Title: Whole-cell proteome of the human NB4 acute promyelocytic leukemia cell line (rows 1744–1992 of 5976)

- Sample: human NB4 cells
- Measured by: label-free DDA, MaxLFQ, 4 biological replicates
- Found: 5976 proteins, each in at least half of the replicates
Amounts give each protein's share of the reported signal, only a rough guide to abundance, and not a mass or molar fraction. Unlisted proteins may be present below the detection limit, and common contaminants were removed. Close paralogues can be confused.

symbol	accession	protein_name	share (ppm)
ARFGAP2	Q8N6H7	ADP-ribosylation factor GTPase-activating protein 2	78
TBC1D15	Q8TC07	TBC1 domain family member 15	78
IDI1	Q13907	Isopentenyl-diphosphate Delta-isomerase 1	78
PLAA	Q9Y263	Phospholipase A-2-activating protein	78
VPS26A	O75436	Vacuolar protein sorting-associated protein 26A	78
VTA1	Q9NP79	Vacuolar protein sorting-associated protein VTA1 homolog	78
UQCRB	P14927	Cytochrome b-c1 complex subunit 7	78
ECI2	O75521	Enoyl-CoA delta isomerase 2	78
CHCHD2/CHCHD2P9	Q9Y6H1	Coiled-coil-helix-coiled-coil-helix domain-containing protein 2	78
CZIB	Q9NWV4	CXXC motif containing zinc binding protein	78
TMEM214	Q6NUQ4	Transmembrane protein 214	78
IVD	P26440	Isovaleryl-CoA dehydrogenase, mitochondrial	78
POLR2H	P52434	DNA-directed RNA polymerases I, II, and III subunit RPABC3	77
MESD	Q14696	LRP chaperone MESD	77
CPSF3	Q9UKF6	Cleavage and polyadenylation specificity factor subunit 3	77
COX7C	P15954	Cytochrome c oxidase subunit 7C, mitochondrial	77
TBCE	Q15813	Tubulin-specific chaperone E	77
SBDS	Q9Y3A5	Ribosome maturation protein SBDS	77
PITRM1	Q5JRX3	Presequence protease, mitochondrial	77
SLFN11	Q7Z7L1	Schlafen family member 11	77
CHD2	O14647	Chromodomain-helicase-DNA-binding protein 2	77
SRPRA	P08240	Signal recognition particle receptor subunit alpha	77
UBQLN4	Q9NRR5	Ubiquilin-4	77
GLRX5	Q86SX6	Glutaredoxin-related protein 5, mitochondrial	77
SMPD4	Q9NXE4	Sphingomyelin phosphodiesterase 4	77
OGFR	Q9NZT2	Opioid growth factor receptor	77
RAB5B	P61020	Ras-related protein Rab-5B	76
NEMF	O60524	Ribosome quality control complex subunit NEMF	76
PPP3R1	P63098	Calcineurin subunit B type 1	76
CLPB	Q9H078	Mitochondrial disaggregase	76
TRIR	Q9BQ61	Telomerase RNA component interacting RNase	76
MMP9	P14780	Matrix metalloproteinase-9	76
DNTTIP2	Q5QJE6	Deoxynucleotidyltransferase terminal-interacting protein 2	76
RTF1	Q92541	RNA polymerase-associated protein RTF1 homolog	76
PAFAH1B1	P43034	Platelet-activating factor acetylhydrolase IB subunit beta	76
NXF1	Q9UBU9	Nuclear RNA export factor 1	76
SEC61B	P60468	Protein transport protein Sec61 subunit beta	75
USP15	Q9Y4E8	Ubiquitin carboxyl-terminal hydrolase 15	75
NUP188	Q5SRE5	Nucleoporin NUP188	75
WDR3	Q9UNX4	WD repeat-containing protein 3	75
NFKB1	P19838	Nuclear factor NF-kappa-B p105 subunit	75
HMOX2	P30519	Heme oxygenase 2	75
PSME4	Q14997	Proteasome activator complex subunit 4	75
PDHX	O00330	Pyruvate dehydrogenase protein X component, mitochondrial	75
FOCAD	Q5VW36	Focadhesin	75
ADD1	P35611	Alpha-adducin	75
ATOX1	O00244	Copper transport protein ATOX1	75
AKR7A2	O43488	Aflatoxin B1 aldehyde reductase member 2	75
CIRBP	Q14011	Cold-inducible RNA-binding protein	75
RPL7L1	Q6DKI1	Ribosomal protein uL30-like	74
ITGA5	P08648	Integrin alpha-5	74
NUP43	Q8NFH3	Nucleoporin Nup43	74
ZC3H18	Q86VM9	Zinc finger CCCH domain-containing protein 18	74
GLB1	P16278	Beta-galactosidase	74
DAD1	P61803	Dolichyl-diphosphooligosaccharide--protein glycosyltransferase subunit DAD1	74
COASY	Q13057	Bifunctional coenzyme A synthase	74
MYCBP	Q99417	c-Myc-binding protein	74
NAXE	Q8NCW5	NAD(P)H-hydrate epimerase	74
PRKAR2A	P13861	cAMP-dependent protein kinase type II-alpha regulatory subunit	74
NDUFB11	Q9NX14	NADH dehydrogenase [ubiquinone] 1 beta subcomplex subunit 11, mitochondrial	74
DHX36	Q9H2U1	ATP-dependent DNA/RNA helicase DHX36	74
VPS4A	Q9UN37	Vacuolar protein sorting-associated protein 4A	74
SLC4A1AP	Q9BWU0	Kanadaptin	74
SASH3	O75995	SAM and SH3 domain-containing protein 3	74
FAHD2A	Q96GK7	Oxaloacetate tautomerase FAHD2A, mitochondrial	74
ADGRE5	P48960	Adhesion G protein-coupled receptor E5	74
S100P	P25815	Protein S100-P	74
MPHOSPH10	O00566	U3 small nucleolar ribonucleoprotein protein MPP10	74
NFS1	Q9Y697	Cysteine desulfurase	74
DEF6	Q9H4E7	Differentially expressed in FDCP 6 homolog	74
CDC40	O60508	Pre-mRNA-processing factor 17	73
ATP5IF1	Q9UII2	ATPase inhibitor, mitochondrial	73
FOXK1	P85037	Forkhead box protein K1	73
XRCC1	P18887	DNA repair protein XRCC1	73
DNAJC13	O75165	DnaJ homolog subfamily C member 13	73
NSDHL	Q15738	Sterol-4-alpha-carboxylate 3-dehydrogenase, decarboxylating	73
ATP5PF	P18859	ATP synthase peripheral stalk subunit F6, mitochondrial	73
ZMPSTE24	O75844	CAAX prenyl protease 1 homolog	73
LIMD2	Q9BT23	LIM domain-containing protein 2	73
PIK3AP1	Q6ZUJ8	Phosphoinositide 3-kinase adapter protein 1	73
ARHGAP17	Q68EM7	Rho GTPase-activating protein 17	73
DDX56	Q9NY93	Probable ATP-dependent RNA helicase DDX56	73
RDX	P35241	Radixin	73
MACROD1	Q9BQ69	ADP-ribose glycohydrolase MACROD1	73
ATG3	Q9NT62	Ubiquitin-like-conjugating enzyme ATG3	72
UBE2O	Q9C0C9	(E3-independent) E2 ubiquitin-conjugating enzyme	72
NDE1	Q9NXR1	Nuclear distribution protein nudE homolog 1	72
GOLPH3	Q9H4A6	Golgi phosphoprotein 3	72
NUP88	Q99567	Nuclear pore complex protein Nup88	72
CTSZ	Q9UBR2	Cathepsin Z	72
RAB27A	P51159	Ras-related protein Rab-27A	72
EEF1E1	O43324	Eukaryotic translation elongation factor 1 epsilon-1	72
MRPL38	Q96DV4	Large ribosomal subunit protein mL38	72
HIBADH	P31937	3-hydroxyisobutyrate dehydrogenase, mitochondrial	72
CASP3	P42574	Caspase-3	72
RCOR1	Q9UKL0	REST corepressor 1	72
GPT2	Q8TD30	Alanine aminotransferase 2	72
ANXA4	P09525	Annexin A4	72
PWP1	Q13610	Periodic tryptophan protein 1 homolog	72
RHEB	Q15382	GTP-binding protein Rheb	72
NDUFS6	O75380	NADH dehydrogenase [ubiquinone] iron-sulfur protein 6, mitochondrial	72
NELFCD	Q8IXH7	Negative elongation factor C/D	72
RAB21	Q9UL25	Ras-related protein Rab-21	72
SCFD1	Q8WVM8	Sec1 family domain-containing protein 1	72
MTHFD1L	Q6UB35	Monofunctional C1-tetrahydrofolate synthase, mitochondrial	71
MBD3	O95983	Methyl-CpG-binding domain protein 3	71
AMPD2	Q01433	AMP deaminase 2	71
HMGN5	P82970	High mobility group nucleosome-binding domain-containing protein 5	71
MRPS27	Q92552	Small ribosomal subunit protein mS27	71
SUPV3L1	Q8IYB8	ATP-dependent RNA helicase SUPV3L1, mitochondrial	71
GRIPAP1	Q4V328	GRIP1-associated protein 1	71
MYDGF	Q969H8	Myeloid-derived growth factor	71
RASAL3	Q86YV0	RAS protein activator like-3	71
SNRPE	P62304	Small nuclear ribonucleoprotein E	71
CMAS	Q8NFW8	N-acylneuraminate cytidylyltransferase	71
WAS	P42768	Actin nucleation-promoting factor WAS	71
FIP1L1	Q6UN15	Pre-mRNA 3'-end-processing factor FIP1	71
CYP51A1	Q16850	Lanosterol 14-alpha demethylase	71
AGK	Q53H12	Acylglycerol kinase, mitochondrial	70
ATP6V1E1	P36543	V-type proton ATPase subunit E 1	70
GPD1L	Q8N335	Glycerol-3-phosphate dehydrogenase 1-like protein	70
ALDH4A1	P30038	Delta-1-pyrroline-5-carboxylate dehydrogenase, mitochondrial	70
EIF2B2	P49770	Translation initiation factor eIF2B subunit beta	70
FLNC	Q14315	Filamin-C	70
SCAF4	O95104	SR-related and CTD-associated factor 4	70
NIBAN2	Q96TA1	Protein Niban 2	70
NCAPD3	P42695	Condensin-2 complex subunit D3	70
CHID1	Q9BWS9	Chitinase domain-containing protein 1	70
MCCC2	Q9HCC0	Methylcrotonoyl-CoA carboxylase beta chain, mitochondrial	70
TP53I11	O14683	Tumor protein p53-inducible protein 11	70
NDUFV2	P19404	NADH dehydrogenase [ubiquinone] flavoprotein 2, mitochondrial	70
COPS5	Q92905	COP9 signalosome complex subunit 5	70
UFM1	P61960	Ubiquitin-fold modifier 1	70
TRMT6	Q9UJA5	tRNA (adenine(58)-N(1))-methyltransferase non-catalytic subunit TRM6	70
TMED5	Q9Y3A6	Transmembrane emp24 domain-containing protein 5	70
WDR74	Q6RFH5	WD repeat-containing protein 74	70
TSPO	P30536	Translocator protein	70
DDX20	Q9UHI6	Probable ATP-dependent RNA helicase DDX20	70
PPP2R5D	Q14738	Serine/threonine-protein phosphatase 2A 56 kDa regulatory subunit delta isoform	69
LRCH4	O75427	Leucine-rich repeat and calponin homology domain-containing protein 4	69
CCDC86	Q9H6F5	Coiled-coil domain-containing protein 86	69
PPIE	Q9UNP9	Peptidyl-prolyl cis-trans isomerase E	69
MAP2K3	P46734	Dual specificity mitogen-activated protein kinase kinase 3	69
NOP16	Q9Y3C1	Nucleolar protein 16	69
HIBCH	Q6NVY1	3-hydroxyisobutyryl-CoA hydrolase, mitochondrial	69
THUMPD1	Q9NXG2	THUMP domain-containing protein 1	69
DFFA	O00273	DNA fragmentation factor subunit alpha	69
TOMM5	Q8N4H5	Mitochondrial import receptor subunit TOM5 homolog	69
MYH14	Q7Z406	Myosin-14	69
BICD2	Q8TD16	Protein bicaudal D homolog 2	69
TRNT1	Q96Q11	CCA tRNA nucleotidyltransferase 1, mitochondrial	69
RREB1	Q92766	Ras-responsive element-binding protein 1	69
THOC1	Q96FV9	THO complex subunit 1	69
RPE	Q96AT9	Ribulose-phosphate 3-epimerase	69
EPB41	P11171	Protein 4.1	69
LAT2	Q9GZY6	Linker for activation of T-cells family member 2	69
TEX10	Q9NXF1	Testis-expressed protein 10	69
DSTN	P60981	Destrin	68
CWC22	Q9HCG8	Pre-mRNA-splicing factor CWC22 homolog	68
CTR9	Q6PD62	RNA polymerase-associated protein CTR9 homolog	68
FHOD1	Q9Y613	FH1/FH2 domain-containing protein 1	68
SMAP	O00193	Small acidic protein	68
INTS1	Q8N201	Integrator complex subunit 1	68
MAP7D1	Q3KQU3	MAP7 domain-containing protein 1	68
GEMIN4	P57678	Gem-associated protein 4	68
HIP1	O00291	Huntingtin-interacting protein 1	68
FRG1	Q14331	Protein FRG1	68
ZC3H11A	O75152	Zinc finger CCCH domain-containing protein 11A	68
RBBP6	Q7Z6E9	E3 ubiquitin-protein ligase RBBP6	68
ZCCHC8	Q6NZY4	Zinc finger CCHC domain-containing protein 8	68
HM13	Q8TCT9	Signal peptide peptidase	68
DAP3	P51398	Small ribosomal subunit protein mS29	68
NCSTN	Q92542	Nicastrin	68
APPL1	Q9UKG1	DCC-interacting protein 13-alpha	67
EPS15L1	Q9UBC2	Epidermal growth factor receptor substrate 15-like 1	67
ANLN	Q9NQW6	Anillin	67
GYS1	P13807	Glycogen [starch] synthase, muscle	67
MAP2K1	Q02750	Dual specificity mitogen-activated protein kinase kinase 1	67
WDR77	Q9BQA1	Methylosome protein WDR77	67
H0YIV9	H0YIV9	Glutamyl-tRNA(Gln) amidotransferase subunit C, mitochondrial	67
ETV6	P41212	Transcription factor ETV6	67
ASH2L	Q9UBL3	Set1/Ash2 histone methyltransferase complex subunit ASH2	67
VPS25	Q9BRG1	Vacuolar protein-sorting-associated protein 25	67
PEX14	O75381	Peroxisomal membrane protein PEX14	67
UGDH	O60701	UDP-glucose 6-dehydrogenase	67
TXNDC9	O14530	Thioredoxin domain-containing protein 9	67
BMS1	Q14692	Ribosome biogenesis protein BMS1 homolog	67
ATL2	Q8NHH9	Atlastin-2	67
UROD	P06132	Uroporphyrinogen decarboxylase	67
SYNE3	Q6ZMZ3	Nesprin-3	67
MTA1	Q13330	Metastasis-associated protein MTA1	67
TACC3	Q9Y6A5	Transforming acidic coiled-coil-containing protein 3	67
ERGIC3	Q9Y282	Endoplasmic reticulum-Golgi intermediate compartment protein 3	67
SDF4	Q9BRK5	45 kDa calcium-binding protein	67
ATP5MK	Q96IX5	ATP synthase F(0) complex subunit k, mitochondrial	67
GOPC	Q9HD26	Golgi-associated PDZ and coiled-coil motif-containing protein	67
PPME1	Q9Y570	Protein phosphatase methylesterase 1	67
CTCF	P49711	Transcriptional repressor CTCF	67
FKBP2	P26885	Peptidyl-prolyl cis-trans isomerase FKBP2	67
GTF2F1	P35269	General transcription factor IIF subunit 1	67
PAF1	Q8N7H5	RNA polymerase II-associated factor 1 homolog	66
DCAF1	Q9Y4B6	DDB1- and CUL4-associated factor 1	66
NUDT1	P36639	Oxidized purine nucleoside triphosphate hydrolase	66
LARP7	Q4G0J3	La-related protein 7	66
LANCL1	O43813	Glutathione S-transferase LANCL1	66
EXOSC6	Q5RKV6	Exosome complex component MTR3	66
NAA25	Q14CX7	N-alpha-acetyltransferase 25, NatB auxiliary subunit	66
LSM7	Q9UK45	U6 snRNA-associated Sm-like protein LSm7	66
GIT1	Q9Y2X7	ARF GTPase-activating protein GIT1	66
DDRGK1	Q96HY6	DDRGK domain-containing protein 1	66
NUP35	Q8NFH5	Nucleoporin NUP35	66
CWF19L1	Q69YN2	CWF19-like protein 1	66
PTPA	Q15257	Serine/threonine-protein phosphatase 2A activator	66
PCYOX1	Q9UHG3	Prenylcysteine oxidase 1	66
PBDC1	Q9BVG4	Protein PBDC1	66
TLN2	Q9Y4G6	Talin-2	66
AK4	P27144	Adenylate kinase 4, mitochondrial	66
PTGES2	Q9H7Z7	Prostaglandin E synthase 2	66
GRHPR	Q9UBQ7	Glyoxylate reductase/hydroxypyruvate reductase	66
EMP3	P54852	Epithelial membrane protein 3	66
ALDH3A2	P51648	Aldehyde dehydrogenase family 3 member A2	65
EIF2B3	Q9NR50	Translation initiation factor eIF2B subunit gamma	65
SNRPF	P62306	Small nuclear ribonucleoprotein F	65
NOSIP	Q9Y314	Nitric oxide synthase-interacting protein	65
UCHL1	P09936	Ubiquitin carboxyl-terminal hydrolase isozyme L1	65
DPF2	Q92785	Zinc finger protein ubi-d4	65
GNS	P15586	N-acetylglucosamine-6-sulfatase	65
DGKZ	Q13574	Diacylglycerol kinase zeta	65
BUD31	P41223	Protein BUD31 homolog	65
MIA2	Q96PC5	Melanoma inhibitory activity protein 2	65
VPS26B	Q4G0F5	Vacuolar protein sorting-associated protein 26B	65
POLD2	P49005	DNA polymerase delta subunit 2	65
EPHX1	P07099	Epoxide hydrolase 1	65
RAB11FIP1	Q6WKZ4	Rab11 family-interacting protein 1	65
NDUFS7	O75251	NADH dehydrogenase [ubiquinone] iron-sulfur protein 7, mitochondrial	65
LSM14A	Q8ND56	Protein LSM14 homolog A	65
SEL1L	Q9UBV2	Protein sel-1 homolog 1	65
SNX2	O60749	Sorting nexin-2	64
PDXDC1	Q6P996	Pyridoxal-dependent decarboxylase domain-containing protein 1	64
SNAP23	O00161	Synaptosomal-associated protein 23	64
TBC1D5	Q92609	TBC1 domain family member 5	64
MAP1S	Q66K74	Microtubule-associated protein 1S	64
HCCS	P53701	Holocytochrome c-type synthase	64
GNL2	Q13823	Nucleolar GTP-binding protein 2	64
NUDCD1	Q96RS6	NudC domain-containing protein 1	64
DNAJC3	Q13217	DnaJ homolog subfamily C member 3	64
PPP4R2	Q9NY27	Serine/threonine-protein phosphatase 4 regulatory subunit 2	64
AKAP8	O43823	A-kinase anchor protein 8	64
ATP2B1	P20020	Plasma membrane calcium-transporting ATPase 1	64